# Proteome of uninfected FACS-sorted Paneth cells from mouse small intestine (rows 1–415 of 4571)

Paneth cells are secretory epithelial cells at the base of small-intestinal crypts that release antimicrobial proteins into the lumen. Here they were isolated from mouse small intestine by flow sorting as EpCAM-positive, CD24-positive cells with high side scatter. This sample is the uninfected baseline for a study of how the crypt epithelium responds to invasion by Salmonella enterica serovar Typhimurium.

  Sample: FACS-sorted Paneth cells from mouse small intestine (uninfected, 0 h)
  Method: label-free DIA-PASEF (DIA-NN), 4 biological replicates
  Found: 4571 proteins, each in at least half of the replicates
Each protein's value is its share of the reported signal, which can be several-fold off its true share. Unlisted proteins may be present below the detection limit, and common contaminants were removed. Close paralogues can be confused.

gene name	protein id	protein	abundance (ppm)
H2ac21	Q64522	Histone H2A type 2-B	20000
Agr2	O88312	Anterior gradient protein 2 homolog	20000
P4hb	P09103	Protein disulfide-isomerase	19000
H2bc18	Q64525	Histone H2B type 2-B	18000
Lyz1	P17897	Lysozyme C-1	18000
H4c1	P62806	Histone H4	15000
Defa22	Q8C1N8	Alpha-defensin 22	14000
H3-5/H3-3a	P02301	Histone H3.3C	14000
Actb	P60710	Actin, cytoplasmic 1	14000
Itln1	O88310	Intelectin-1a	14000
H2ac4/H2ac6/H2ac7/…	C0HKE1	Histone H2A type 1-B	13000
Defa29	P17533	Alpha-defensin 29	13000
Defa23	Q5G866	Alpha-defensin 23	13000
Eef1a1	P10126	Elongation factor 1-alpha 1	12000
Defa20	Q45VN2	Alpha-defensin 20	12000
Lgals2	Q9CQW5	Galectin-2	8300
Actbl2	Q8BFZ3	Beta-actin-like protein 2	6600
Pdia3	P27773	Protein disulfide-isomerase A3	6600
H1-4	P43274	Histone H1.4	6400
H1-1	P43275	Histone H1.1	5500
Hspa5	P20029	Endoplasmic reticulum chaperone BiP	5500
Calr	P14211	Calreticulin	5300
Calm1/Calm2/Calm3	P0DP26	Calmodulin-1	4500
Defa24	Q5G865	Alpha-defensin 24	4400
Eef2	P58252	Elongation factor 2	4100
Krt8	P11679	Keratin, type II cytoskeletal 8	4000
Hspa8	P63017	Heat shock cognate 71 kDa protein	4000
Ywhaz	P63101	14-3-3 protein zeta/delta	3900
Ppia	P17742	Peptidyl-prolyl cis-trans isomerase A	3900
Txn	P10639	Thioredoxin	3800
Rpl23a	P62751	Large ribosomal subunit protein uL23	3800
Ywhae	P62259	14-3-3 protein epsilon	3800
H1-2	P15864	Histone H1.2	3600
Asl	Q91YI0	Argininosuccinate lyase	3400
Rps8	P62242	Small ribosomal subunit protein eS8	3300
Hsp90ab1	P11499	Heat shock protein HSP 90-beta	3200
Prdx1	P35700	Peroxiredoxin-1	3200
Rpsa	P14206	Small ribosomal subunit protein uS2	3100
Krt18	P05784	Keratin, type I cytoskeletal 18	3000
Rpl15	Q9CZM2	Large ribosomal subunit protein eL15	2900
Rps9	Q6ZWN5	Small ribosomal subunit protein uS4	2900
Cfl1	P18760	Cofilin-1	2900
Rps2	P25444	Small ribosomal subunit protein uS5	2800
Gapdh	P16858	Glyceraldehyde-3-phosphate dehydrogenase	2800
Rpl18	P35980	Large ribosomal subunit protein eL18	2800
Rpl13	P47963	Large ribosomal subunit protein eL13	2800
Rps14	P62264	Small ribosomal subunit protein uS11	2700
Rpl4	Q9D8E6	Large ribosomal subunit protein uL4	2700
Rps23	P62267	Small ribosomal subunit protein uS12	2700
Pdia6	Q922R8	Protein disulfide-isomerase A6	2700
Rpl27a	P14115	Large ribosomal subunit protein uL15	2700
Rpl8	P62918	Large ribosomal subunit protein uL2	2600
Rpl19	P84099	Large ribosomal subunit protein eL19	2600
Rpl29	P47915	Large ribosomal subunit protein eL29	2600
Rplp2	P99027	Large ribosomal subunit protein P2	2600
Ptma	P26350	Prothymosin alpha	2600
Hnrnpa2b1	O88569	Heterogeneous nuclear ribonucleoproteins A2/B1	2600
Hsp90b1	P08113	Endoplasmin	2600
Rps18	P62270	Small ribosomal subunit protein uS13	2500
Rack1	P68040	Small ribosomal subunit protein RACK1	2500
Rpl3	P27659	Large ribosomal subunit protein uL3	2500
Gmds	Q8K0C9	GDP-mannose 4,6 dehydratase	2400
Dstn	Q9R0P5	Destrin	2400
H1-5	P43276	Histone H1.5	2400
Rab6a	P35279	Ras-related protein Rab-6A	2400
Gip	P48756	Gastric inhibitory polypeptide	2400
Rps3a	P97351	Small ribosomal subunit protein eS1	2300
Hnrnpa3	Q8BG05	Heterogeneous nuclear ribonucleoprotein A3	2300
Cmpk1	Q9DBP5	UMP-CMP kinase	2300
Rpl26	P61255	Large ribosomal subunit protein uL24	2300
Ang4	Q3TMQ6	Angiogenin-4	2300
Rps4x	P62702	Small ribosomal subunit protein eS4	2300
Rpl13a	P19253	Large ribosomal subunit protein uL13	2300
Rpl11	Q9CXW4	Large ribosomal subunit protein uL5	2300
Eef1d	P57776	Elongation factor 1-delta	2300
Rpl12	P35979	Large ribosomal subunit protein uL11	2200
Rab1a	P62821	Ras-related protein Rab-1A	2200
Rps5	P97461	Small ribosomal subunit protein uS7	2200
Rpl31	P62900	Large ribosomal subunit protein eL31	2200
Rps3	P62908	Small ribosomal subunit protein uS3	2200
Rps11	P62281	Small ribosomal subunit protein uS17	2200
Eif5a	P63242	Eukaryotic translation initiation factor 5A-1	2200
Rps19	Q9CZX8	Small ribosomal subunit protein eS19	2100
Rpl14	Q9CR57	Large ribosomal subunit protein eL14	2100
Rps13	P62301	Small ribosomal subunit protein uS15	2100
Rps6	P62754	Small ribosomal subunit protein eS6	2100
Ppib	P24369	Peptidyl-prolyl cis-trans isomerase B	2100
Rpl27	P61358	Large ribosomal subunit protein eL27	2100
Pfn1	P62962	Profilin-1	2100
Arfgap3	Q9D8S3	ADP-ribosylation factor GTPase-activating protein 3	2100
Rpl35	Q6ZWV7	Large ribosomal subunit protein uL29	2100
Rpl34	Q9D1R9	Large ribosomal subunit protein eL34	2000
Defa2	P28309	Alpha-defensin 2	2000
Rps15a	P62245	Small ribosomal subunit protein uS8	2000
Rpl36	P47964	Large ribosomal subunit protein eL36	2000
Rpl21	O09167	Large ribosomal subunit protein eL21	2000
Rpl28	P41105	Large ribosomal subunit protein eL28	2000
H1-0	P10922	Histone H1.0	2000
Txndc5	Q91W90	Thioredoxin domain-containing protein 5	2000
Rps25	P62852	Small ribosomal subunit protein eS25	1900
Rps27	Q6ZWU9	Small ribosomal subunit protein eS27	1900
Arf4	P61750	ADP-ribosylation factor 4	1900
Rpl7a	P12970	Large ribosomal subunit protein eL8	1900
Rps28	P62858	Small ribosomal subunit protein eS28	1900
Rpl5	P47962	Large ribosomal subunit protein uL18	1900
Surf4	Q64310	Surfeit locus protein 4	1900
Anxa4	P97429	Annexin A4	1900
Rpl7	P14148	Large ribosomal subunit protein uL30	1900
Muc2	Q80Z19	Mucin-2	1900
Ywhah	P68510	14-3-3 protein eta	1900
Tubb5	P99024	Tubulin beta-5 chain	1800
Rpl32	P62911	Large ribosomal subunit protein eL32	1800
Rpl23	P62830	Large ribosomal subunit protein uL14	1800
Tubb4b	P68372	Tubulin beta-4B chain	1800
Rps16	P14131	Small ribosomal subunit protein uS9	1800
Rpl17	Q9CPR4	Large ribosomal subunit protein uL22	1800
Rps10	P63325	Small ribosomal subunit protein eS10	1800
H1-3	P43277	Histone H1.3	1800
Rpl6	P47911	Large ribosomal subunit protein eL6	1700
Rps21	Q9CQR2	Small ribosomal subunit protein eS21	1700
Rplp0	P14869	Large ribosomal subunit protein uL10	1700
Rpl18a	P62717	Large ribosomal subunit protein eL20	1700
Rpl10a	P53026	Large ribosomal subunit protein uL1	1700
Krt7	Q9DCV7	Keratin, type II cytoskeletal 7	1700
Defa5	P28312	Alpha-defensin 5	1700
Rps27a	P62983	Ubiquitin-ribosomal protein eS31 fusion protein	1600
Rpl10	Q6ZWV3	Large ribosomal subunit protein uL16	1600
Tuba1a/Tuba1c	P68369	Tubulin alpha-1A chain	1600
Wars1	P32921	Tryptophan--tRNA ligase, cytoplasmic	1600
Aldh1b1	Q9CZS1	Aldehyde dehydrogenase X, mitochondrial	1500
Eef1g	Q9D8N0	Elongation factor 1-gamma	1500
Defa1	P11477	Alpha-defensin 1	1500
Hmgb1	P63158	High mobility group protein B1	1500
Rpl24	Q8BP67	Large ribosomal subunit protein eL24	1500
Rps15	P62843	Small ribosomal subunit protein uS19	1500
Rpl35a	O55142	Large ribosomal subunit protein eL33	1500
Rps12	P63323	Small ribosomal subunit protein eS12	1500
Atp5f1b	P56480	ATP synthase F(1) complex catalytic subunit beta, mitochondrial	1500
Sec61b	Q9CQS8	Protein transport protein Sec61 subunit beta	1500
Defa26	Q3L180	Alpha-defensin 26	1500
Lgals4	Q8K419	Galectin-4	1500
Baz1b	Q9Z277	Tyrosine-protein kinase BAZ1B	1500
Rps26	P62855	Small ribosomal subunit protein eS26	1500
Pdia4	P08003	Protein disulfide-isomerase A4	1400
Atp5f1a	Q03265	ATP synthase F(1) complex subunit alpha, mitochondrial	1400
Ssr4	Q62186	Translocon-associated protein subunit delta	1400
Tuba4a	P68368	Tubulin alpha-4A chain	1400
Hnrnpu	Q8VEK3	Heterogeneous nuclear ribonucleoprotein U	1400
Tpi1	P17751	Triosephosphate isomerase	1400
Eif4a1	P60843	Eukaryotic initiation factor 4A-I	1400
Spcs2	Q9CYN2	Signal peptidase complex subunit 2	1400
H2az1/H2az2	P0C0S6	Histone H2A.Z	1400
Eif4a3	Q91VC3	Eukaryotic initiation factor 4A-III	1400
Krt19	P19001	Keratin, type I cytoskeletal 19	1300
Slc25a5	P51881	ADP/ATP translocase 2	1300
Rpn1	Q91YQ5	Dolichyl-diphosphooligosaccharide--protein glycosyltransferase subunit 1	1300
Hist2h2aa1	Q6GSS7	Histone H2A type 2-A	1300
Taldo1	Q93092	Transaldolase	1300
Pdcd6ip	Q9WU78	Programmed cell death 6-interacting protein	1300
Rps7	P62082	Small ribosomal subunit protein eS7	1300
Rpl36a	P83882	Large ribosomal subunit protein eL42	1300
Gsto1	O09131	Glutathione S-transferase omega-1	1300
Rpl22	P67984	Large ribosomal subunit protein eL22	1200
Rps27l	Q6ZWY3	Small ribosomal subunit protein eS27-like	1200
Lrrc59	Q922Q8	Leucine-rich repeat-containing protein 59	1200
Snd1	Q78PY7	Staphylococcal nuclease domain-containing protein 1	1200
Rpl37a	P61514	Large ribosomal subunit protein eL43	1200
Ahcy	P50247	Adenosylhomocysteinase	1200
Npm1	Q61937	Nucleophosmin	1200
Aldoa	P05064	Fructose-bisphosphate aldolase A	1200
Pcbp1	P60335	Poly(rC)-binding protein 1	1200
Pabpc1	P29341	Polyadenylate-binding protein 1	1100
Hspe1	Q64433	10 kDa heat shock protein, mitochondrial	1100
Asph	Q8BSY0	Aspartyl/asparaginyl beta-hydroxylase	1100
Tpt1	P63028	Translationally-controlled tumor protein	1100
Rrbp1	Q99PL5	Ribosome-binding protein 1	1100
Vcp	Q01853	Transitional endoplasmic reticulum ATPase	1100
Vil1	Q62468	Villin-1	1100
Reg4	Q9D8G5	Regenerating islet-derived protein 4	1100
Ptbp1	P17225	Polypyrimidine tract-binding protein 1	1100
Rps20	P60867	Small ribosomal subunit protein uS10	1100
Myl6	Q60605	Myosin light polypeptide 6	1100
Sec61a1	P61620	Protein transport protein Sec61 subunit alpha isoform 1	1100
Rpl30	P62889	Large ribosomal subunit protein eL30	1100
Hnrnpk	P61979	Heterogeneous nuclear ribonucleoprotein K	1000
Ube2i	P63280	SUMO-conjugating enzyme UBC9	1000
Idh1	O88844	Isocitrate dehydrogenase [NADP] cytoplasmic	1000
Spcs3	Q6ZWQ7	Signal peptidase complex subunit 3	1000
Ywhaq	P68254	14-3-3 protein theta	1000
Pkm	P52480	Pyruvate kinase PKM	1000
Rps24	P62849	Small ribosomal subunit protein eS24	1000
Epcam	Q99JW5	Epithelial cell adhesion molecule	1000
Mdh2	P08249	Malate dehydrogenase, mitochondrial	1000
Hnrnpf	Q9Z2X1	Heterogeneous nuclear ribonucleoprotein F	1000
Sod1	P08228	Superoxide dismutase [Cu-Zn]	980
Rhoa	Q9QUI0	Transforming protein RhoA	970
Akr1a1	Q9JII6	Aldo-keto reductase family 1 member A1	970
Pgk1	P09411	Phosphoglycerate kinase 1	960
Atp1a1	Q8VDN2	Sodium/potassium-transporting ATPase subunit alpha-1	950
Ldha	P06151	L-lactate dehydrogenase A chain	950
Gstp1	P19157	Glutathione S-transferase P 1	950
Hspd1	P63038	60 kDa heat shock protein, mitochondrial	950
Pebp1	P70296	Phosphatidylethanolamine-binding protein 1	940
Eprs1	Q8CGC7	Bifunctional glutamate/proline--tRNA ligase	940
Pa2g4	P50580	Proliferation-associated protein 2G4	940
Hyou1	Q9JKR6	Hypoxia up-regulated protein 1	940
Mdh1	P14152	Malate dehydrogenase, cytoplasmic	940
Cr1l	Q64735	Complement component receptor 1-like protein	930
Eno1	P17182	Alpha-enolase	930
Pmm2	Q9Z2M7	Phosphomannomutase 2	920
Arf5	P84084	ADP-ribosylation factor 5	920
Tagln2	Q9WVA4	Transgelin-2	910
Ndufa4	Q62425	Cytochrome c oxidase subunit NDUFA4	890
Ran	P62827	GTP-binding nuclear protein Ran	890
Arf2	Q8BSL7	ADP-ribosylation factor 2	890
Ssr3	Q9DCF9	Translocon-associated protein subunit gamma	880
Canx	P35564	Calnexin	880
Uba1	Q02053	Ubiquitin-like modifier-activating enzyme 1	880
Ssr1	Q9CY50	Translocon-associated protein subunit alpha	870
Sec11c	Q9D8V7	Signal peptidase complex catalytic subunit SEC11C	870
Tmsb10	Q6ZWY8	Thymosin beta-10	860
Rpl38	Q9JJI8	Large ribosomal subunit protein eL38	860
Nme1	P15532	Nucleoside diphosphate kinase A	860
Eef1b	O70251	Elongation factor 1-beta	860
Gfpt1	P47856	Glutamine--fructose-6-phosphate aminotransferase [isomerizing] 1	850
Myh9	Q8VDD5	Myosin-9	850
Akr1b1	P45376	Aldo-keto reductase family 1 member B1	850
Gstm5	P48774	Glutathione S-transferase Mu 5	840
Wdr4	Q9EP82	tRNA (guanine-N(7)-)-methyltransferase non-catalytic subunit WDR4	840
Rpl9	P51410	Large ribosomal subunit protein uL6	840
Tmed10	Q9D1D4	Transmembrane emp24 domain-containing protein 10	840
Ddost	O54734	Dolichyl-diphosphooligosaccharide--protein glycosyltransferase 48 kDa subunit	830
Mlec	Q6ZQI3	Malectin	830
Hint1	P70349	Adenosine 5'-monophosphoramidase HINT1	820
Nars1	Q8BP47	Asparagine--tRNA ligase, cytoplasmic	820
Naca	P70670	Nascent polypeptide-associated complex subunit alpha, muscle-specific form	810
Fkbp11	Q9D1M7	Peptidyl-prolyl cis-trans isomerase FKBP11	810
Nans	Q99J77	N-acetylneuraminate-9-phosphate synthase	810
Eif3a	P23116	Eukaryotic translation initiation factor 3 subunit A	810
Rps29	P62274	Small ribosomal subunit protein uS14	810
Ddx5	Q61656	Probable ATP-dependent RNA helicase DDX5	800
Hnrnpm	Q9D0E1	Heterogeneous nuclear ribonucleoprotein M	800
Prdx6	O08709	Peroxiredoxin-6	800
Hmgb2	P30681	High mobility group protein B2	800
Aldob	Q91Y97	Fructose-bisphosphate aldolase B	790
Nme2	Q01768	Nucleoside diphosphate kinase B	790
Ncl	P09405	Nucleolin	780
Myl12b	Q3THE2	Myosin regulatory light chain 12B	770
Ppa1	Q9D819	Inorganic pyrophosphatase	770
Mmp7	Q10738	Matrilysin	760
Rpn2	Q9DBG6	Dolichyl-diphosphooligosaccharide--protein glycosyltransferase subunit 2	760
Fau	P62862	Ubiquitin-like FUBI-ribosomal protein eS30 fusion protein	760
Sar1a	P36536	Small COPII coat GTPase SAR1A	730
Nup85	Q8R480	Nuclear pore complex protein Nup85	730
Rab3d	P35276	Ras-related protein Rab-3D	720
Hsp90aa1	P07901	Heat shock protein HSP 90-alpha	720
Copb2	O55029	Coatomer subunit beta'	700
Gfus	P23591	GDP-L-fucose synthase	690
Rps17	P63276	Small ribosomal subunit protein eS17	690
Sec11a	Q9R0P6	Signal peptidase complex catalytic subunit SEC11A	690
Cmas	Q99KK2	N-acylneuraminate cytidylyltransferase	680
Arcn1	Q5XJY5	Coatomer subunit delta	670
Snrpd2	P62317	Small nuclear ribonucleoprotein Sm D2	670
Slc39a7	Q31125	Zinc transporter SLC39A7	670
Tkt	P40142	Transketolase	660
Hnrnpab	Q99020	Heterogeneous nuclear ribonucleoprotein A/B	660
Slc25a3	Q8VEM8	Solute carrier family 25 member 3	660
Atp2a3	Q64518	Sarcoplasmic/endoplasmic reticulum calcium ATPase 3	650
Chgb	P16014	Secretogranin-1	650
Prxl2a	Q9CYH2	Peroxiredoxin-like 2A	650
Eno3	P21550	Beta-enolase	650
Tmed9	Q99KF1	Transmembrane emp24 domain-containing protein 9	640
Srsf2	Q62093	Serine/arginine-rich splicing factor 2	640
Prdx2	Q61171	Peroxiredoxin-2	640
Srsf1	Q6PDM2	Serine/arginine-rich splicing factor 1	640
Rab2a	P53994	Ras-related protein Rab-2A	640
Sord	Q64442	Sorbitol dehydrogenase	630
Ccl6	P27784	C-C motif chemokine 6	630
Fkbp2	P45878	Peptidyl-prolyl cis-trans isomerase FKBP2	630
Atp2a2	O55143	Sarcoplasmic/endoplasmic reticulum calcium ATPase 2	630
Pdia5	Q921X9	Protein disulfide-isomerase A5	630
Copb1	Q9JIF7	Coatomer subunit beta	620
Stt3a	P46978	Dolichyl-diphosphooligosaccharide--protein glycosyltransferase subunit STT3A	620
Aco2	Q99KI0	Aconitate hydratase, mitochondrial	620
Ube2v2	Q9D2M8	Ubiquitin-conjugating enzyme E2 variant 2	620
Pdxdc1	Q99K01	Pyridoxal-dependent decarboxylase domain-containing protein 1	620
Acaa2	Q8BWT1	3-ketoacyl-CoA thiolase, mitochondrial	620
Vars1	Q9Z1Q9	Valine--tRNA ligase	620
Sec23b	Q9D662	Protein transport protein Sec23B	610
Copa	Q8CIE6	Coatomer subunit alpha	610
Manf	Q9CXI5	Mesencephalic astrocyte-derived neurotrophic factor	600
Arhgdia	Q99PT1	Rho GDP-dissociation inhibitor 1	600
Ybx1	P62960	Y-box-binding protein 1	600
Rbm3	O89086	RNA-binding protein 3	600
Anp32a	O35381	Acidic leucine-rich nuclear phosphoprotein 32 family member A	600
Gmppb	Q8BTZ7	Mannose-1-phosphate guanylyltransferase catalytic subunit beta	590
Mydgf	Q9CPT4	Myeloid-derived growth factor	590
Park7	Q99LX0	Parkinson disease protein 7 homolog	590
Eif2s1	Q6ZWX6	Eukaryotic translation initiation factor 2 subunit 1	590
Srsf6	Q3TWW8	Serine/arginine-rich splicing factor 6	590
Prkcsh	O08795	Glucosidase 2 subunit beta	590
Serbp1	Q9CY58	SERPINE1 mRNA-binding protein 1	580
Bcap31	Q61335	B-cell receptor-associated protein 31	580
Stard10	Q9JMD3	START domain-containing protein 10	580
Dnajc3	Q91YW3	DnaJ homolog subfamily C member 3	570
Gdi2	Q61598	Rab GDP dissociation inhibitor beta	570
Hm13	Q9D8V0	Signal peptide peptidase	570
Eif4a2	P10630	Eukaryotic initiation factor 4A-II	570
Lmna	P48678	Prelamin-A/C	570
Erh	P84089	Enhancer of rudimentary homolog	560
Mif	P34884	Macrophage migration inhibitory factor	560
Sri	Q6P069	Sorcin	560
Cs	Q9CZU6	Citrate synthase, mitochondrial	560
Copg1	Q9QZE5	Coatomer subunit gamma-1	550
Trap1	Q9CQN1	Heat shock protein 75 kDa, mitochondrial	550
Tmed2	Q9R0Q3	Transmembrane emp24 domain-containing protein 2	550
Hnrnpa1	P49312	Heterogeneous nuclear ribonucleoprotein A1	540
Psme2	P97372	Proteasome activator complex subunit 2	540
Cycs	P62897	Cytochrome c, somatic	530
Crip1	P63254	Cysteine-rich protein 1	530
Ddx3x	Q62167	ATP-dependent RNA helicase DDX3X	530
Arpc4	P59999	Actin-related protein 2/3 complex subunit 4	530
Serpinb1a	Q9D154	Leukocyte elastase inhibitor A	520
Actn4	P57780	Alpha-actinin-4	520
Sumo1	P63166	Small ubiquitin-related modifier 1	520
Ezr	P26040	Ezrin	520
Ywhag	P61982	14-3-3 protein gamma	520
Srprb	P47758	Signal recognition particle receptor subunit beta	510
Hnrnpl	Q8R081	Heterogeneous nuclear ribonucleoprotein L	510
Pgd	Q9DCD0	6-phosphogluconate dehydrogenase, decarboxylating	510
Atp5me	Q06185	ATP synthase F(0) complex subunit e, mitochondrial	510
Pcbp2	Q61990	Poly(rC)-binding protein 2	510
Sumo2	P61957	Small ubiquitin-related modifier 2	500
Cnpy2	Q9QXT0	Protein canopy homolog 2	500
Selenom	Q8VHC3	Selenoprotein M	500
Erp44	Q9D1Q6	Endoplasmic reticulum resident protein 44	500
Sypl1	O09117	Synaptophysin-like protein 1	490
Cltc	Q68FD5	Clathrin heavy chain 1	490
Esd	Q9R0P3	S-formylglutathione hydrolase	490
Uso1	Q9Z1Z0	General vesicular transport factor p115	490
Eif3h	Q91WK2	Eukaryotic translation initiation factor 3 subunit H	480
Cct6a	P80317	T-complex protein 1 subunit zeta	480
Macroh2a1	Q9QZQ8	Core histone macro-H2A.1	480
Blvrb	Q923D2	Flavin reductase (NADPH)	470
Tpm1	P58771	Tropomyosin alpha-1 chain	470
Sec31a	Q3UPL0	Protein transport protein Sec31A	470
Rab11b	P46638	Ras-related protein Rab-11B	470
Ergic1	Q9DC16	Endoplasmic reticulum-Golgi intermediate compartment protein 1	470
Actn1	Q7TPR4	Alpha-actinin-1	460
Akr1e2	Q9DCT1	1,5-anhydro-D-fructose reductase	460
Ptges3	Q9R0Q7	Prostaglandin E synthase 3	460
Psmc2	P46471	26S proteasome regulatory subunit 7	460
Set	Q9EQU5	Protein SET	460
Asns	Q61024	Asparagine synthetase [glutamine-hydrolyzing]	460
Tpm3	P21107	Tropomyosin alpha-3 chain	460
Ywhab	Q9CQV8	14-3-3 protein beta/alpha	460
Hdac1	O09106	Histone deacetylase 1	460
Ptgr1	Q91YR9	Prostaglandin reductase 1	460
Cps1	Q8C196	Carbamoyl-phosphate synthase [ammonia], mitochondrial	460
Lasp1	Q61792	LIM and SH3 domain protein 1	450
Tubb6	Q922F4	Tubulin beta-6 chain	450
Fkbp1a	P26883	Peptidyl-prolyl cis-trans isomerase FKBP1A	450
Dbi	P31786	Acyl-CoA-binding protein	450
Hdlbp	Q8VDJ3	Vigilin	450
Pdlim1	O70400	PDZ and LIM domain protein 1	450
Ckmt1	P30275	Creatine kinase U-type, mitochondrial	450
Ganab	Q8BHN3	Neutral alpha-glucosidase AB	450
Arpc2	Q9CVB6	Actin-related protein 2/3 complex subunit 2	450
Fasn	P19096	Fatty acid synthase	440
Pgam1	Q9DBJ1	Phosphoglycerate mutase 1	440
Actr3	Q99JY9	Actin-related protein 3	440
Itpr2	Q9Z329	Inositol 1,4,5-trisphosphate-gated calcium channel ITPR2	440
Cope	O89079	Coatomer subunit epsilon	440
Ybx3	Q9JKB3	Y-box-binding protein 3	440
Fbp2	P70695	Fructose-1,6-bisphosphatase isozyme 2	440
Eif3i	Q9QZD9	Eukaryotic translation initiation factor 3 subunit I	440
Dars1	Q922B2	Aspartate--tRNA ligase, cytoplasmic	440
Psme1	P97371	Proteasome activator complex subunit 1	440
Oat	P29758	Ornithine aminotransferase, mitochondrial	440
Sfpq	Q8VIJ6	Splicing factor, proline- and glutamine-rich	430
Sgsm3	Q8VCZ6	Small G protein signaling modulator 3	430
Eif3e	P60229	Eukaryotic translation initiation factor 3 subunit E	430
Eif3c	Q8R1B4	Eukaryotic translation initiation factor 3 subunit C	430
Lman1	Q9D0F3	Protein ERGIC-53	430
Actr2	P61161	Actin-related protein 2	430
Eif2s2	Q99L45	Eukaryotic translation initiation factor 2 subunit 2	430
Gale	Q8R059	UDP-glucose 4-epimerase	430
Abce1	P61222	ATP-binding cassette sub-family E member 1	430
Ak2	Q9WTP6	Adenylate kinase 2, mitochondrial	430
Rars1	Q9D0I9	Arginine--tRNA ligase, cytoplasmic	420
Fbl	P35550	rRNA 2'-O-methyltransferase fibrillarin	420
Rab14	Q91V41	Ras-related protein Rab-14	420
Atp5f1c	Q91VR2	ATP synthase F(1) complex subunit gamma, mitochondrial	420
Glo1	Q9CPU0	Lactoylglutathione lyase	420
Eif5	P59325	Eukaryotic translation initiation factor 5	420
Hmgn2	P09602	Non-histone chromosomal protein HMG-17	420
Ube2n	P61089	Ubiquitin-conjugating enzyme E2 N	410
Srp68	Q8BMA6	Signal recognition particle subunit SRP68	410
Nedd8	P29595	Ubiquitin-like protein NEDD8	410
Dpysl2	O08553	Dihydropyrimidinase-related protein 2	410
Ewsr1	Q61545	RNA-binding protein EWS	410
Spcs1	Q9D958	Signal peptidase complex subunit 1	410
Sars1	P26638	Serine--tRNA ligase, cytoplasmic	410
Hspa9	P38647	Stress-70 protein, mitochondrial	410
Itgb4	A2A863	Integrin beta-4	410
Aldh9a1	Q9JLJ2	4-trimethylaminobutyraldehyde dehydrogenase	400
Tcp1	P11983	T-complex protein 1 subunit alpha	400
Dad1	P61804	Dolichyl-diphosphooligosaccharide--protein glycosyltransferase subunit DAD1	400
Gstm1	P10649	Glutathione S-transferase Mu 1	400
Atp5po	Q9DB20	ATP synthase peripheral stalk subunit OSCP, mitochondrial	400
Gorasp2	Q99JX3	Golgi reassembly-stacking protein 2	400
Fkbp4	P30416	Peptidyl-prolyl cis-trans isomerase FKBP4	400
Hnrnpc	Q9Z204	Heterogeneous nuclear ribonucleoproteins C1/C2	400
Vapa	Q9WV55	Vesicle-associated membrane protein-associated protein A	400
Lmnb1	P14733	Lamin-B1	400

Antimicrobial secretory products dominate the top of the list: lysozyme C-1, several alpha-defensins, intelectin-1a and galectin-2, together with AGR2 and ER folding chaperones such as protein disulfide-isomerase, PDIA3, BiP and calreticulin, which fits a cell type specialized for regulated secretion. Histones also rank high.